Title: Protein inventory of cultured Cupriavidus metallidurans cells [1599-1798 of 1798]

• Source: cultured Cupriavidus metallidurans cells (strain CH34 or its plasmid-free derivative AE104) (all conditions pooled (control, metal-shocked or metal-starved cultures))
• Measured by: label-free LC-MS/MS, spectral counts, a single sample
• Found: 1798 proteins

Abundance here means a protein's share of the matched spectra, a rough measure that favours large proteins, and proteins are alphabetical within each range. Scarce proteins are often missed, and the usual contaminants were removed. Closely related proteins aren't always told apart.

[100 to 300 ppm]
• aat (Leucyl/phenylalanyl-tRNA--protein transferase)
• addA (DNA 3'-5' helicase)
• cobQ (Cobyric acid synthase)
• cysG (uroporphyrinogen-III C-methyltransferase)
• dnaJ (Chaperone protein DnaJ)
• glcF (Glycolate oxidase iron-sulfur subunit)
• glnD (Bifunctional uridylyltransferase/uridylyl-removing enzyme)
• gph (Phosphoglycolate phosphatase)
• iorA (Isoquinoline 1-oxidoreductase subunit alpha)
• lemA (LemA like protein)
• mgsA (Methylglyoxal synthase)
• omlA (Outer membrane protein assembly factor BamE)
• otsA (Trehalose-6-phosphate synthase)
• pilF (Type IV pilus biogenesis protein PilF)
• ppk (Polyphosphate kinase)
• ppx (Exopolyphosphatase)
• ptpA (protein-tyrosine-phosphatase)
• queC (7-cyano-7-deazaguanine synthase)
• relA (GTP pyrophosphokinase)
• Rmet_0779 (dTTP/UTP pyrophosphatase)
• Rmet_0810 (NADH pyrophosphatase I of the Nudix family of hydrolases)
• Rmet_0980 (Lipoprotein transmembrane)
• Rmet_1413 (Uncharacterized protein)
• Rmet_1479 (DUF4917 domain-containing protein)
• Rmet_1608 (Oxidoreductase, FAD linked, C-terminal domain protein)
• Rmet_1845 (Peptidase, S33 family)
• Rmet_1914 (Isochorismatase hydrolase)
• Rmet_1943 (Cation/multidrug efflux system, mebrane-fusion component (Modular protein) (RND family))
• Rmet_2160 (Uncharacterized protein)
• Rmet_2435 (Predicted methyltransferase)
• Rmet_2497 (Spermidine synthase-like protein)
• Rmet_2560 (Uncharacterized protein)
• Rmet_2790 (ATPase)
• rnfB (Electron transport complex, RnfABCDGE type, B subunit)
• torD (Formate dehydrogenase-specific chaperone)
• trmJ (tRNA (cytidine/uridine-2'-O-)-methyltransferase TrmJ)
• yafJ (Glutamine amidotransferases class-II)

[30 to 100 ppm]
• acrR (DNA-binding transcriptional repressor)
• acyP (Acylphosphatase)
• aidB (Isovaleryl CoA dehydrogenase)
• aldB (Aldehyde dehydrogenase 2 (ACDH-II))
• amiC (N-acetylmuramoyl-L-alanine amidase AmiC)
• arsR (Regulatory protein, ArsR CMGI-7)
• atpF (ATP synthase subunit b)
• azoR (FMN dependent NADH:quinone oxidoreductase)
• bcsG (Endoglucanase involved in cellulose biosynthesis)
• catM (Transcriptional regulator, LysR family)
• cheB1 (Protein-glutamate methylesterase/protein-glutamine glutaminase 1)
• clpS (ATP-dependent Clp protease adapter protein ClpS)
• cobC (threonine-phosphate decarboxylase)
• comL (Outer membrane protein assembly factor BamD)
• coxG (Carbon monoxide dehydrogenase accessory protein)
• cupC (Copper chaperone, heavy metal ion binding (Modular protein))
• cupR (DNA-binding transcriptional activator of copper-responsive regulon genes)
• cutA (Copper binding protein, copper sensitivity)
• degP (Probable periplasmic serine endoprotease DegP-like)
• dmf (Peptide deformylase)
• fadB (Multifunctional: 3-hydroxybutyryl-CoA epimerase, delta(3)-cis-delta(2)-trans-enoyl-CoA isomerase, enoyl-CoA hydratase (N-terminal) 3-hydroxyacyl-CoA dehydrogenase (C-terminal))
• fdhA (Formate dehydrogenase alpha subunit (Fe4S4 domain))
• fdsB (NAD-dependent formate dehydrogenase beta subunit)
• fdx (2Fe-2S ferredoxin)
• glnK (Nitrogen regulatory protein PII-2)
• glpK (Glycerol kinase)
• glpQ (glycerophosphodiester phosphodiesterase)
• gluQ (Glutamyl-Q tRNA(Asp) synthetase)
• hflC (Protein HflC)
• holB (DNA polymerase III, delta prime subunit)
• holC (DNA polymerase III chi subunit)
• hslR (Ribosome-associated heat shock protein)
• hutH (Histidine ammonia-lyase)
• livG5 (Leucine/isoleucine/valine transporter subunit, ATP-binding component of ABC superfamily)
• mltA (peptidoglycan lytic exotransglycosylase)
• mobA (Molybdenum cofactor guanylyltransferase)
• nit (Nitrilase/N-carbamoyl-D-aminoacid amidohydrolase)
• ohrR (Organic hydroperoxide resistance transcriptional regulator, MarR-family)
• pat (Phosphinothricin N-acetyltransferase)
• pcaH (Protocatechuate (Dihdydroxy benzoate) 3,4-dioxygenase, beta subunit)
• phoU (Phosphate-specific transport system accessory protein PhoU)
• pilG (Type IV pilus response regulator PilG)
• pilI (Type IV pilus signal transduction protein PilI)
• pilU (PilU, Type IV pilus twitching motility protein)
• prpB (2-methylisocitrate lyase)
• queE (7-carboxy-7-deazaguanine synthase)
• rdgC (Recombination-associated protein RdgC)
• recX (Regulatory protein RecX)
• rluE (Pseudouridine synthase)
• Rmet_0084 (Predicted hydrolase or acyltransferase (Alpha/beta hydrolase superfamily))
• Rmet_0094 (DUF883 domain-containing protein)
• Rmet_0111 (UPF0225 protein Rmet_0111)
• Rmet_0121 (Beta-lactamase-like protein)
• Rmet_0231 (Tyrosine ammonia-lyase)
• Rmet_0296 (Peptidase S16, lon-like protein)
• Rmet_0338 (Beta-lactamase-like protein)
• Rmet_0454 (Uncharacterized protein)
• Rmet_0488 (DUF2946 family protein)
• Rmet_0490 (SnoaL-like domain-containing protein)
• Rmet_0707 (VacJ)
• Rmet_0752 (NTP pyrophosphohydrolase (Oxidative damage repair enzyme) MutT/nudix family)
• Rmet_0871 (Methyltransferase domain-containing protein)
• Rmet_0884 (Transcriptional regulator, GntR-family)
• Rmet_0894 (Transcriptional regulator, LysR-family)
• Rmet_0899 (Protozoan/cyanobacterial globin family protein)
• Rmet_0969 (Transcriptional regulator, LysR-family)
• Rmet_1016 (Transcriptional regulator, TetR/AcrR-family)
• Rmet_1086 (DNA-3-methyladenine glycosylase II)
• Rmet_1391 (VOC domain-containing protein)
• Rmet_1471 (Uncharacterized protein)
• Rmet_1565 (Flavin-containing monooxygenase FMO:IMP dehydrogenase/GMP reductase:FAD dependent oxidoreductase)
• Rmet_1582 (Thioesterase domain-containing protein)
• Rmet_1589 (Ergothioneine biosynthesis protein EgtB)
• Rmet_1603 (Alkylhydroperoxidase AhpD core)
• Rmet_1636 (Acetolactate synthase large subunit)
• Rmet_1699 (Response regulator, LuxR-family)
• Rmet_1704 (Glycine-zipper-containing OmpA-like membrane domain-containing protein)
• Rmet_1714 (Uncharacterized protein)
• Rmet_1765 (YdhG-like domain-containing protein)
• Rmet_1772 (GCN5-related N-acetyltransferase)
• Rmet_1773 (Glyoxalase/bleomycin resistance protein/dioxygenase)
• Rmet_1836 (3-oxo-tetronate kinase)
• Rmet_1847 (Glutathione S-transferase)
• Rmet_1911 (NAD-dependent epimerase/dehydratase:Short-chain dehydrogenase/reductase SDR)
• Rmet_1928 (DUF2848 domain-containing protein)
• Rmet_2063 (Rhodanese-related sulfurtransferase)
• Rmet_2116 (Metallopeptidase, M23B subfamily)
• Rmet_2136 (Zinc-dependent peptidase)
• Rmet_2242 (Uncharacterized protein)
• Rmet_2580 (DNA-binding transcriptional regulator (LysR-type))
• Rmet_2626 (DUF2782 domain-containing protein)
• Rmet_2634 (Ankyrin repeat harboring signal peptide protein)
• Rmet_2657 (DUF3318 domain-containing protein)
• Rmet_2737 (Lipopolysaccharide biosynthesis protein)
• Rmet_2986 (Guanyl-specific exported ribonuclease)
• Rmet_3102 (CNP1-like uncharacterized domain-containing protein)
• Rmet_3188 (Unassigned peptidase, M61 subfamily (Glycyl aminopeptidase))
• Rmet_3211 (Uncharacterized protein)
• Rmet_3251 (DNA-binding transcriptional regulator (BolA-like protein))
• Rmet_3368 (N-acetyltransferase domain-containing protein)
• Rmet_3375 (Transcriptional regulator, TetR-family)
• Rmet_3441 (Transcriptional regulator, MarR-family)
• Rmet_3446 (Transcriptional regulator, LysR-family)
• Rmet_3527 (Ornithine cyclodeaminase)
• Rmet_3552 (Thioesterase domain-containing protein)
• Rmet_3561 (DUF4390 domain-containing protein)
• Rmet_3616 (Osmotically inducible protein (OsmC-like))
• Rmet_3621 (Uncharacterized protein)
• Rmet_3667 (3-oxoacid CoA-transferase, subunit A)
• Rmet_3672 (Uncharacterized protein)
• Rmet_3804 (Acyl-CoA dehydrogenase-like protein)
• Rmet_3810 (Transcriptional regulator, LysR family)
• Rmet_3873 (Transcriptional regulator)
• Rmet_3974 (Diguanylate cyclase/phosphodiesterase)
• Rmet_4051 (Glutathione S-transferase)
• Rmet_4124 (DUF2880 domain-containing protein)
• Rmet_4131 (1-Cysteine peroxiredoxin (Thiol peroxidase))
• Rmet_4202 (Transcriptional regulator, LysR family)
• Rmet_4205 (4-hydroxy-4-methyl-2-oxoglutarate aldolase)
• Rmet_4245 (Lysozyme inhibitor LprI-like N-terminal domain-containing protein)
• Rmet_4307 (Transcriptional regulator, TetR family)
• Rmet_4347 (Alkylhydroperoxidase AhpD core)
• Rmet_4376 (Beta-ketoacyl synthase-like N-terminal domain-containing protein)
• Rmet_4440 (Endoribonuclease L-PSP)
• Rmet_4448 (Enoyl-CoA hydratase)
• Rmet_4483 (Phenylacetic acid degradation-related protein)
• Rmet_4528 (Nonspecific acid phosphatase napD-like protein)
• Rmet_4559 (Transcriptional regulator, AsnC family)
• Rmet_4611 (AtuA-like ferredoxin-fold domain-containing protein)
• Rmet_4613 (Acyl-CoA dehydrogenase-like protein)
• Rmet_4615 (Transcriptional regulator, GntR family)
• Rmet_4665 (Transcriptional regulator CopG family)
• Rmet_4717 (DUF985 domain-containing protein)
• Rmet_4738 (Mannose-6-phosphate isomerase (With a Cupin 2, conserved barrel))
• Rmet_4787 (Amidase)
• Rmet_4823 (DNA-binding protein)
• Rmet_4854 (Two component transcriptional regulator, LuxR family)
• Rmet_4893 (Nuclear transport factor 2 family protein)
• Rmet_4941 (Transcriptional regulator, IclR family)
• Rmet_4946 (citrate synthase (unknown stereospecificity))
• Rmet_4957 (AB hydrolase-1 domain-containing protein)
• Rmet_4986 (Two component transcriptional regulator, LuxR family)
• Rmet_5042 (Uncharacterized protein)
• Rmet_5050 (Cell wall surface anchor family protein)
• Rmet_5130 (Two component transcriptional regulator, OmpR/winged helix family)
• Rmet_5131 (PepSY domain-containing protein)
• Rmet_5189 (VOC domain-containing protein)
• Rmet_5272 (Dimethylmenaquinone methyltransferase-like protein)
• Rmet_5360 (Transcriptional regulator, LysR family)
• Rmet_5529 (Acyl-CoA dehydrogenase)
• Rmet_5569 (Transcriptional regulator, ArsR family)
• Rmet_5771 (Enoyl-CoA hydratase/isomerase)
• Rmet_5884 (GCN5-related N-acetyltransferase)
• Rmet_6523 (Uncharacterized protein)
• rnhB (Ribonuclease HII)
• sco2 (Cytochrome oxidase assembly protein, Sco1/SenC family)
• sdhC (Succinate dehydrogenase cytochrome b556 subunit)
• secD (Protein translocase subunit SecD)
• sohB (Peptidase S49, periplasmic serine protease (ClpP class))
• tauD (Taurine dioxygenase (TauD/TfdA family))
• truA (tRNA pseudouridine synthase A)
• uvrC (UvrABC system protein C)
• zniR (Transcriptional regulator two component heavy metal regulatory response ZniR)